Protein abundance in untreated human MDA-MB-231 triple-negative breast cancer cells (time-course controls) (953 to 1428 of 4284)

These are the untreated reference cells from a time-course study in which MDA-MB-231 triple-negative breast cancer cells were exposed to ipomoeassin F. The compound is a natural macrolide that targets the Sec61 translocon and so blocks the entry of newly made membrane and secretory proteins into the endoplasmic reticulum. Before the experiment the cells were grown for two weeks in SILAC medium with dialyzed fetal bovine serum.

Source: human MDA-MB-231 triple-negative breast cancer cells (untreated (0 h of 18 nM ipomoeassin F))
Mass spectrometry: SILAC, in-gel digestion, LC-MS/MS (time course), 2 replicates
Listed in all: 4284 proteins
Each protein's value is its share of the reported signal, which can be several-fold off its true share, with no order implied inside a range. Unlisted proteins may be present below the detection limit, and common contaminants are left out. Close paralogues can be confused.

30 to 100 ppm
symbol	protein
ACAA2	3-ketoacyl-CoA thiolase, mitochondrial
ACBD3	Golgi resident protein GCP60
ACIN1	Apoptotic chromatin condensation inducer in the nucleus
ACO1	Cytoplasmic aconitate hydratase
ACP1	Low molecular weight phosphotyrosine protein phosphatase
ACSL3	Fatty acid CoA ligase Acsl3
ACTBL2	Beta-actin-like protein 2
ADGRE5	Adhesion G protein-coupled receptor E5
ADPRS	ADP-ribosylhydrolase ARH3
ADRM1	Proteasomal ubiquitin receptor ADRM1
AGPS	Alkyldihydroxyacetonephosphate synthase, peroxisomal
AIMP2	Aminoacyl tRNA synthase complex-interacting multifunctional protein 2
ALCAM	CD166 antigen
ALDH18A1	Delta-1-pyrroline-5-carboxylate synthase
ALDH1B1	Aldehyde dehydrogenase X, mitochondrial
ALDH3A2	Aldehyde dehydrogenase family 3 member A2
ANLN	Anillin
AP2M1	AP-2 complex subunit mu
ARFIP1	Arfaptin-1
ARHGDIB	Rho GDP-dissociation inhibitor 2
ARL2	ADP-ribosylation factor-like protein 2
ARL3	ADP-ribosylation factor-like protein 3
ARL6IP5	PRA1 family protein 3
ARMC6	Armadillo repeat-containing protein 6
ARMCX1	Armadillo repeat-containing X-linked protein 1
ASNS	Asparagine synthetase [glutamine-hydrolyzing]
ATP1B3	Sodium/potassium-transporting ATPase subunit beta-3
ATP2B1	Plasma membrane calcium-transporting ATPase 1
ATP5ME	ATP synthase F(0) complex subunit e, mitochondrial
ATP5MK	ATP synthase F(0) complex subunit k, mitochondrial
ATP5PB	ATP synthase peripheral stalk subunit b, mitochondrial
ATP5PD	ATP synthase peripheral stalk subunit d, mitochondrial
ATP6V1B2	V-type proton ATPase subunit B, brain isoform
ATP6V1E1	V-type proton ATPase subunit E 1
ATXN10	Ataxin-10
ATXN2L	Ataxin-2-like protein
B2M	Beta-2-microglobulin
BAG2	BAG family molecular chaperone regulator 2
BAG3	BAG family molecular chaperone regulator 3
BAX	Apoptosis regulator BAX
BCCIP	BRCA2 and CDKN1A-interacting protein
BLVRB	Flavin reductase (NADPH)
BOLA2	BolA-like protein 2
BRIX1	Ribosome biogenesis protein BRX1 homolog
BTF3	Transcription factor BTF3
BYSL	Bystin
C1QBP	Complement component 1 Q subcomponent-binding protein, mitochondrial
CAB39	Calcium-binding protein 39
CAP2	Adenylyl cyclase-associated protein 2
CAPZA2	F-actin-capping protein subunit alpha-2
CARHSP1	Calcium-regulated heat-stable protein 1
CBR3	Carbonyl reductase [NADPH] 3
CBX3	Chromobox protein homolog 3
CD2AP	CD2-associated protein
CDA	Cytidine deaminase
CDC5L	Cell division cycle 5-like protein
CFAP57	Cilia- and flagella-associated protein 57
CHCHD2/CHCHD2P9	Coiled-coil-helix-coiled-coil-helix domain-containing protein 2
CHCHD3	MICOS complex subunit MIC19
CHLSN	Protein cholesin
CHORDC1	Cysteine and histidine-rich domain-containing protein 1
CHP1	Calcineurin B homologous protein 1
CHTOP	Chromatin target of PRMT1 protein
CIAO2B	Cytosolic iron-sulfur assembly component 2B
CIAPIN1	Anamorsin
CISD2	CDGSH iron-sulfur domain-containing protein 2
CKAP5	Cytoskeleton-associated protein 5
CLINT1	Clathrin interactor 1
CLPP	ATP-dependent Clp protease proteolytic subunit, mitochondrial
CNBP	CCHC-type zinc finger nucleic acid binding protein
CNP	2',3'-cyclic-nucleotide 3'-phosphodiesterase
COMT	Catechol O-methyltransferase
COPS2	COP9 signalosome complex subunit 2
COPS3	COP9 signalosome complex subunit 3
COPS5	COP9 signalosome complex subunit 5
COPS6	COP9 signalosome complex subunit 6
COPS7A	COP9 signalosome complex subunit 7a
COPZ1	Coatomer subunit zeta-1
COX6B1	Cytochrome c oxidase subunit 6B1
CPOX	Oxygen-dependent coproporphyrinogen-III oxidase, mitochondrial
CPSF6	Cleavage and polyadenylation specificity factor subunit 6
CPSF7	Cleavage and polyadenylation specificity factor subunit 7
CRK	Adapter molecule crk
CRKL	Crk-like protein
CRTAP	Cartilage-associated protein
CRYZ	Quinone oxidoreductase
CSDE1	Cold shock domain-containing protein E1
CSNK2A1/CSNK2A3	Casein kinase II subunit alpha
CSNK2A2	Casein kinase II subunit alpha'
CSNK2B	Casein kinase II subunit beta
CSRP1	Cysteine and glycine-rich protein 1
CST3	Cystatin-C
CST4	Cystatin-S
CSTF1	Cleavage stimulation factor subunit 1
CSTF2	Cleavage stimulation factor subunit 2
CSTF3	Cleavage stimulation factor subunit 3
CTBP1	C-terminal-binding protein 1
CTBP2	C-terminal-binding protein 2
CTNND1	Catenin delta-1
CTSA	Lysosomal protective protein
CTSB	Cathepsin B
CUL4B	Cullin-4B
CUTA	Protein CutA
CYB5R1	NADH-cytochrome b5 reductase 1
CYC1	Cytochrome c1, heme protein, mitochondrial
CZIB	CXXC motif containing zinc binding protein
DAZAP1	DAZ-associated protein 1
DBNL	Drebrin-like protein
DCPS	m7GpppX diphosphatase
DCTD	Deoxycytidylate deaminase
DCTN1	Dynactin subunit 1
DDAH2	Putative hydrolase DDAH2
DDX39B	Spliceosome RNA helicase DDX39B
DHCR7	7-dehydrocholesterol reductase
DHPS	Deoxyhypusine synthase
DIABLO	Diablo IAP-binding mitochondrial protein
DIAPH1	Protein diaphanous homolog 1
DKC1	H/ACA ribonucleoprotein complex subunit DKC1
DNAH8	Dynein axonemal heavy chain 8
DNAJA2	DnaJ homolog subfamily A member 2
DNAJB11	DnaJ homolog subfamily B member 11
DNAJC7	DnaJ homolog subfamily C member 7
DNAJC8	DnaJ homolog subfamily C member 8
DNAJC9	DnaJ homolog subfamily C member 9
DNM1L	Dynamin-1-like protein
DRG2	Developmentally-regulated GTP-binding protein 2
DUT	Deoxyuridine 5'-triphosphate nucleotidohydrolase, mitochondrial
DYNC1LI2	Cytoplasmic dynein 1 light intermediate chain 2
DYNLL1	Dynein light chain 1, cytoplasmic
DYNLL2	Dynein light chain 2, cytoplasmic
EBNA1BP2	Probable rRNA-processing protein EBP2
ECI2	Enoyl-CoA delta isomerase 2
EEA1	Early endosome antigen 1
EEF1E1	Eukaryotic translation elongation factor 1 epsilon-1
EIF1AX/EIF1AY	Eukaryotic translation initiation factor 1A, X-chromosomal
EIF2A	Eukaryotic translation initiation factor 2A
EIF2AK2	Interferon-induced, double-stranded RNA-activated protein kinase
EIF2B1	Translation initiation factor eIF2B subunit alpha
EIF2B2	Translation initiation factor eIF2B subunit beta
EIF2B3	Translation initiation factor eIF2B subunit gamma
EIF3K	Eukaryotic translation initiation factor 3 subunit K
EIF4A2	Eukaryotic initiation factor 4A-II
EMC2	ER membrane protein complex subunit 2
EML4	Echinoderm microtubule-associated protein-like 4
ENSA	Alpha-endosulfine
EPB41L2	Band 4.1-like protein 2
EPHX1	Epoxide hydrolase 1
EPS8L2	Epidermal growth factor receptor kinase substrate 8-like protein 2
ERGIC1	Endoplasmic reticulum-Golgi intermediate compartment protein 1
ERLIN1	Erlin-1
ESD	S-formylglutathione hydrolase
FAF2	FAS-associated factor 2
FAHD2A/FAHD2B	Oxaloacetate tautomerase FAHD2A, mitochondrial
FAM107B	Protein FAM107B
FAM136A	Protein FAM136A
FAM50A	Protein FAM50A
FARSA	Phenylalanine--tRNA ligase alpha subunit
FBLL1	RNA 2'-O-methyltransferase FBLL1
FERMT2	Fermitin family homolog 2
FKBP2	Peptidyl-prolyl cis-trans isomerase FKBP2
FLOT1	Flotillin-1
FLOT2	Flotillin-2
FN1	Fibronectin
FTH1	Ferritin heavy chain
FUBP3	Far upstream element-binding protein 3
G3BP2	Ras GTPase-activating protein-binding protein 2
GALE	UDP-glucose 4-epimerase
GALK1	Galactokinase
GGCT	Gamma-glutamylcyclotransferase
GLRX	Glutaredoxin-1
GLS	Glutaminase kidney isoform, mitochondrial
GMDS	GDP-mannose 4,6 dehydratase
GMPPB	Mannose-1-phosphate guanylyltransferase catalytic subunit beta
GNA11	Guanine nucleotide-binding protein subunit alpha-11
GNAS	Guanine nucleotide-binding protein G(s) subunit alpha isoforms XLas
GNE	Bifunctional UDP-N-acetylglucosamine 2-epimerase/N-acetylmannosamine kinase
GNPDA1	Glucosamine-6-phosphate deaminase 1
GORASP2	Golgi reassembly-stacking protein 2
GPD2	Glycerol-3-phosphate dehydrogenase, mitochondrial
GPS1	COP9 signalosome complex subunit 1
GRB2	Growth factor receptor-bound protein 2
GRHPR	Glyoxylate reductase/hydroxypyruvate reductase
GRWD1	Glutamate-rich WD repeat-containing protein 1
GSDME	Gasdermin-E
GSR	Glutathione reductase, mitochondrial
GSTK1	Glutathione S-transferase kappa 1
GSTM3	Glutathione S-transferase Mu 3
GTPBP4	GTP-binding protein 4
HDAC2	Histone deacetylase 2
HEBP1	Heme-binding protein 1
HEXB	Beta-hexosaminidase subunit beta
HIBADH	3-hydroxyisobutyrate dehydrogenase, mitochondrial
HINT2	Adenosine 5'-monophosphoramidase HINT2
HLA-B	HLA class I histocompatibility antigen, B alpha chain
HMGN2	Non-histone chromosomal protein HMG-17
HMOX2	Heme oxygenase 2
HSD17B11	Estradiol 17-beta-dehydrogenase 11
HSDL2	Hydroxysteroid dehydrogenase-like protein 2
HSPA4L	Heat shock 70 kDa protein 4L
HSPBP1	Hsp70-binding protein 1
IARS2	Isoleucine--tRNA ligase, mitochondrial
IDH3B	Isocitrate dehydrogenase [NAD] subunit beta, mitochondrial
IFIT1	Antiviral innate immune response effector IFIT1
IFIT3	Interferon-induced protein with tetratricopeptide repeats 3
IGF2R	Cation-independent mannose-6-phosphate receptor
IL18	Interleukin-18
IMPA1	Inositol monophosphatase 1
INF2	Inverted formin-2
ITGA6	Integrin alpha-6
ITGB4	Integrin beta-4
ITPA	Inosine triphosphate pyrophosphatase
JPT1	Jupiter microtubule associated homolog 1
KGD4	Alpha-ketoglutarate dehydrogenase component 4
KIFBP	KIF-binding protein
KIFC1	Kinesin-like protein KIFC1
KRR1	KRR1 small subunit processome component homolog
LAMP2	Lysosome-associated membrane glycoprotein 2
LEMD2	LEM domain-containing protein 2
LMO7	LIM domain only protein 7
LRRFIP1	Leucine-rich repeat flightless-interacting protein 1
LSM3	U6 snRNA-associated Sm-like protein LSm3
LSM4	U6 snRNA-associated Sm-like protein LSm4
LSM6	U6 snRNA-associated Sm-like protein LSm6
LUC7L	Putative RNA-binding protein Luc7-like 1
LUC7L2	Putative RNA-binding protein Luc7-like 2
LYAR	Cell growth-regulating nucleolar protein
LYPLA2	Acyl-protein thioesterase 2
MAP1LC3B/MAP1LC3B2	Microtubule-associated protein 1 light chain 3 beta
MARCKSL1	MARCKS-related protein
MBNL1	Muscleblind-like protein 1
MCM2	DNA replication licensing factor MCM2
MCM4	DNA replication licensing factor MCM4
MCM6	DNA replication licensing factor MCM6
MCTS1	Malignant T-cell-amplified sequence 1
METAP2	Methionine aminopeptidase 2
MKI67	Proliferation marker protein Ki-67
MLEC	Malectin
MRPL12	Large ribosomal subunit protein bL12m
MRPL27	Large ribosomal subunit protein bL27m
MRPS22	Small ribosomal subunit protein mS22
MRTO4	mRNA turnover protein 4 homolog
MSH2	DNA mismatch repair protein Msh2
MTDH	Protein LYRIC
MYADM	Myeloid-associated differentiation marker
MYBBP1A	Myb-binding protein 1A
MYCBP	c-Myc-binding protein
MYG1	MYG1 exonuclease
MYL1/MYL3	Myosin light chain 1/3, skeletal muscle isoform
NAA10	N-alpha-acetyltransferase 10
NAA50	N-alpha-acetyltransferase 50
NAGK	N-acetyl-D-glucosamine kinase
NAPG	Gamma-soluble NSF attachment protein
NDRG1	Protein NDRG1
NDUFA4	Cytochrome c oxidase subunit NDUFA4
NDUFA5	NADH dehydrogenase [ubiquinone] 1 alpha subcomplex subunit 5
NDUFAF2	NADH dehydrogenase [ubiquinone] 1 alpha subcomplex assembly factor 2
NDUFS1	NADH-ubiquinone oxidoreductase 75 kDa subunit, mitochondrial
NDUFS3	NADH dehydrogenase [ubiquinone] iron-sulfur protein 3, mitochondrial
NEDD8	Ubiquitin-like protein NEDD8
NEK7	Serine/threonine-protein kinase Nek7
NHERF2	Na(+)/H(+) exchange regulatory cofactor NHE-RF2
NIT2	Omega-amidase NIT2
NMT1	Glycylpeptide N-tetradecanoyltransferase 1
NOLC1	Nucleolar and coiled-body phosphoprotein 1
NOP2	28S rRNA (cytosine(4447)-C(5))-methyltransferase
NPLOC4	Nuclear protein localization protein 4 homolog
NSDHL	Sterol-4-alpha-carboxylate 3-dehydrogenase, decarboxylating
NSUN2	RNA cytosine C(5)-methyltransferase NSUN2
NUCB1	Nucleobindin-1
NUDCD1	NudC domain-containing protein 1
NUDCD2	NudC domain-containing protein 2
NUMA1	Nuclear mitotic apparatus protein 1
NUP153	Nuclear pore complex protein Nup153
NUP50	Nuclear pore complex protein Nup50
OCIAD1	OCIA domain-containing protein 1
OSGEP	tRNA N6-adenosine threonylcarbamoyltransferase
OXSR1	Serine/threonine-protein kinase OSR1
PABPN1	Polyadenylate-binding protein 2
PACSIN2	Protein kinase C and casein kinase substrate in neurons protein 2
PAFAH1B1	Platelet-activating factor acetylhydrolase IB subunit beta
PALM2AKAP2	PALM2-AKAP2 fusion protein
PAPSS1	Bifunctional 3'-phosphoadenosine 5'-phosphosulfate synthase 1
PAPSS2	Bifunctional 3'-phosphoadenosine 5'-phosphosulfate synthase 2
PARVA	Alpha-parvin
PAWR	PRKC apoptosis WT1 regulator protein
PCNP	PEST proteolytic signal-containing nuclear protein
PCYOX1	Prenylcysteine oxidase 1
PDCL3	Phosducin-like protein 3
PDHX	Pyruvate dehydrogenase protein X component, mitochondrial
PDXK	Pyridoxal kinase
PES1	Pescadillo homolog
PFAS	Phosphoribosylformylglycinamidine synthase
PFDN4	Prefoldin subunit 4
PFKL	ATP-dependent 6-phosphofructokinase, liver type
PGM2	Phosphopentomutase
PHGDH	D-3-phosphoglycerate dehydrogenase
PICALM	Phosphatidylinositol-binding clathrin assembly protein
PIN4	Peptidyl-prolyl cis-trans isomerase NIMA-interacting 4
PLOD2	Procollagen-lysine,2-oxoglutarate 5-dioxygenase 2
PMVK	Phosphomevalonate kinase
PNPO	Pyridoxine-5'-phosphate oxidase
POC1B	POC1 centriolar protein homolog B
PODXL	Podocalyxin
POFUT1	GDP-fucose protein O-fucosyltransferase 1
POLE3	DNA polymerase epsilon subunit 3
POLR1C	DNA-directed RNA polymerases I and III subunit RPAC1
POTEE/POTEI/POTEF/…	POTE ankyrin domain family member E
PPA2	Inorganic pyrophosphatase 2, mitochondrial
PPCS	Phosphopantothenate--cysteine ligase
PPID	Peptidyl-prolyl cis-trans isomerase D
PPIH	Peptidyl-prolyl cis-trans isomerase H
PPM1F	Protein phosphatase 1F
PPME1	Protein phosphatase methylesterase 1
PPP1CC	Serine/threonine-protein phosphatase PP1-gamma catalytic subunit
PPP1R12A	Protein phosphatase 1 regulatory subunit 12A
PPP1R7	Protein phosphatase 1 regulatory subunit 7
PPP2R2A	Serine/threonine-protein phosphatase 2A 55 kDa regulatory subunit B alpha isoform
PPP2R5D	Serine/threonine-protein phosphatase 2A 56 kDa regulatory subunit delta isoform
PPP5C	Serine/threonine-protein phosphatase 5
PPP6C	Serine/threonine-protein phosphatase 6 catalytic subunit
PREP	Prolyl endopeptidase
PRKACA	cAMP-dependent protein kinase catalytic subunit alpha
PRMT1	Protein arginine N-methyltransferase 1
PRPF4	U4/U6 small nuclear ribonucleoprotein Prp4
PRPF6	Pre-mRNA-processing factor 6
PRRC2A	Protein PRRC2A
PSMB8	Proteasome subunit beta type-8
PSMB9	Proteasome subunit beta type-9
PSMD9	26S proteasome non-ATPase regulatory subunit 9
PSPH	Phosphoserine phosphatase
PTMS	Parathymosin
PTPA	Serine/threonine-protein phosphatase 2A activator
PTRHD1	Putative peptidyl-tRNA hydrolase PTRHD1
PXN	Paxillin
PYCR1	Pyrroline-5-carboxylate reductase 1, mitochondrial
QDPR	Dihydropteridine reductase
RAB8A	Ras-related protein Rab-8A
RAE1	mRNA export factor RAE1
RBBP7	Histone-binding protein RBBP7
RBM12	RNA-binding protein 12
RBM25	RNA-binding protein 25
RBM4	RNA-binding protein 4
RBM8A	RNA-binding protein 8A
RBX1	E3 ubiquitin-protein ligase RBX1
RFC2	Replication factor C subunit 2
RFC3	Replication factor C subunit 3
RFC5	Replication factor C subunit 5
RHEB	GTP-binding protein Rheb
RIC8A	Chaperone Ric-8A
RO60	RNA-binding protein RO60
RPA2	Replication protein A 32 kDa subunit
RPA3	Replication protein A 14 kDa subunit
RPL37A	Large ribosomal subunit protein eL43
RPN2	Dolichyl-diphosphooligosaccharide--protein glycosyltransferase subunit 2
RRAS2	Ras-related protein R-Ras2
RRP9	U3 small nucleolar RNA-interacting protein 2
RTRAF	RNA transcription, translation and transport factor protein
SAE1	SUMO-activating enzyme subunit 1
SAFB2	Scaffold attachment factor B2
SAMHD1	Deoxynucleoside triphosphate triphosphohydrolase SAMHD1
SAP18	Histone deacetylase complex subunit SAP18
SCAMP3	Secretory carrier-associated membrane protein 3
SCCPDH	Saccharopine dehydrogenase-like oxidoreductase
SCFD1	Sec1 family domain-containing protein 1
SDCBP	Syntenin-1
SDHB	Succinate dehydrogenase [ubiquinone] iron-sulfur subunit, mitochondrial
SEC24C	Protein transport protein Sec24C
SEC61A1/SEC61A2	Protein transport protein Sec61 subunit alpha isoform 1
SEPTIN1	Septin-1
SF3B4	Splicing factor 3B subunit 4
SF3B5	Splicing factor 3B subunit 5
SF3B6	Splicing factor 3B subunit 6
SGTA	Small glutamine-rich tetratricopeptide repeat-containing protein alpha
SH3GLB1	Endophilin-B1
SKP1	S-phase kinase-associated protein 1
SLC16A3	Monocarboxylate transporter 4
SLC1A5	Neutral amino acid transporter B(0)
SLC25A1	Tricarboxylate transport protein, mitochondrial
SLC25A22	Mitochondrial glutamate carrier 1
SLC25A6	ADP/ATP translocase 3
SMC2	Structural maintenance of chromosomes protein 2
SMNDC1	Survival of motor neuron-related-splicing factor 30
SMS	Spermine synthase
SNRNP40	U5 small nuclear ribonucleoprotein 40 kDa protein
SNRPA1	U2 small nuclear ribonucleoprotein A'
SNX1	Sorting nexin-1
SNX12	Sorting nexin-12
SNX2	Sorting nexin-2
SOD2	Superoxide dismutase [Mn], mitochondrial
SPAG9	C-Jun-amino-terminal kinase-interacting protein 4
SPCS3	Signal peptidase complex subunit 3
SPR	Sepiapterin reductase
SRP68	Signal recognition particle subunit SRP68
SRPRA	Signal recognition particle receptor subunit alpha
SRRT	Serrate RNA effector molecule homolog
SRSF10/SRSF12	Serine/arginine-rich splicing factor 10
STAT3	Signal transducer and activator of transcription 3
STT3A	Dolichyl-diphosphooligosaccharide--protein glycosyltransferase subunit STT3A
STX7	Syntaxin-7
SUCLG1	Succinate--CoA ligase [ADP/GDP-forming] subunit alpha, mitochondrial
SUMF2	Inactive C-alpha-formylglycine-generating enzyme 2
SURF4	Surfeit locus protein 4
SWAP70	Switch-associated protein 70
SYNGR2	Synaptogyrin-2
TAPBP	Tapasin
TARDBP	TAR DNA-binding protein 43
TAX1BP3	Tax1-binding protein 3
TBCC	Tubulin-specific chaperone C
TIAL1	Nucleolysin TIAR
TIMM8A	Mitochondrial import inner membrane translocase subunit Tim8 A
TIMM9	Mitochondrial import inner membrane translocase subunit Tim9
TIPRL	TIP41-like protein
TJP2	Tight junction protein 2
TM9SF4	Transmembrane 9 superfamily member 4
TMCO1	Calcium load-activated calcium channel
TMEM165	Putative divalent cation/proton antiporter TMEM165
TMEM33	Transmembrane protein 33
TMEM43	Transmembrane protein 43
TOMM22	Mitochondrial import receptor subunit TOM22 homolog
TOMM40	Mitochondrial import receptor subunit TOM40 homolog
TOR1AIP1	Torsin-1A-interacting protein 1
TP53RK	EKC/KEOPS complex subunit TP53RK
TPM2	Tropomyosin beta chain
TPR	Nucleoprotein TPR
TPX2	Targeting protein for Xklp2
TRA2B	Transformer-2 protein homolog beta
TRAPPC3	Trafficking protein particle complex subunit 3
TRIM25	E3 ubiquitin/ISG15 ligase TRIM25
TRIP10	Cdc42-interacting protein 4
TRIR	Telomerase RNA component interacting RNase
TRMT10C	tRNA methyltransferase 10 homolog C
TRMT112	Multifunctional methyltransferase subunit TRM112-like protein
TSG101	Tumor susceptibility gene 101 protein
TSN	Translin
TTC1	Tetratricopeptide repeat protein 1
TUBA4A	Tubulin alpha-4A chain
TUBB2A/TUBB2B	Tubulin beta-2A chain
TUBG1/TUBG2	Tubulin gamma-1 chain
TWF1	Twinfilin-1
TXNDC12	Thioredoxin domain-containing protein 12
TYMS	Thymidylate synthase
UBA2	SUMO-activating enzyme subunit 2
UBA6	Ubiquitin-like modifier-activating enzyme 6
UBAP2L	Ubiquitin-associated protein 2-like
UBE2C	Ubiquitin-conjugating enzyme E2 C
UBE2D3	Ubiquitin-conjugating enzyme E2 D3
UBE2S	Ubiquitin-conjugating enzyme E2 S
UBE2V1	Ubiquitin-conjugating enzyme E2 variant 1
UBE2Z	Ubiquitin-conjugating enzyme E2 Z
UBLCP1	Ubiquitin-like domain-containing CTD phosphatase 1
UBQLN1	Ubiquilin-1
UBR4	E3 ubiquitin-protein ligase UBR4
UCHL5	Ubiquitin carboxyl-terminal hydrolase isozyme L5
UFD1	Ubiquitin recognition factor in ER-associated degradation protein 1
UGGT1	UDP-glucose:glycoprotein glucosyltransferase 1
UMPS	Uridine 5'-monophosphate synthase
UQCRB	Cytochrome b-c1 complex subunit 7
UQCRFS1/UQCRFS1P1	Cytochrome b-c1 complex subunit Rieske, mitochondrial
UQCRQ	Cytochrome b-c1 complex subunit 8
UROD	Uroporphyrinogen decarboxylase
VAMP3	Vesicle-associated membrane protein 3
VAPB	Vesicle-associated membrane protein-associated protein B/C
VBP1	Prefoldin subunit 3
VPS28	Vacuolar protein sorting-associated protein 28 homolog
VPS29	Vacuolar protein sorting-associated protein 29
VPS4A	Vacuolar protein sorting-associated protein 4A
WDR44	WD repeat-containing protein 44
WDR5	WD repeat-containing protein 5
WDR77	Methylosome protein WDR77
XPO1	Exportin-1
XPO5	Exportin-5
XRN2	5'-3' exoribonuclease 2
YAP1	Transcriptional coactivator YAP1
YBX3	Y-box-binding protein 3
ZNF185	Zinc finger protein 185
ZPR1	Zinc finger protein ZPR1